cspA-1 – Cold shock protein CspA, Pseudomonas putida

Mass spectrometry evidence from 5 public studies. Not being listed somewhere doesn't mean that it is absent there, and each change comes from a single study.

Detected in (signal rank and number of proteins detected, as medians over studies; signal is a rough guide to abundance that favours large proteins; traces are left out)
• cultured cells [rank 520 of 1700 (5 studies, 300 to 1000)]

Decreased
• 24 h vs 8 h in deepwell plates [Pseudomonas putida KT2440 engineered strain 2595]: 23x (n=3)
• 24 h vs 8 h in tubes [Pseudomonas putida KT2440 engineered strain 2595]: 5.7x (n=3)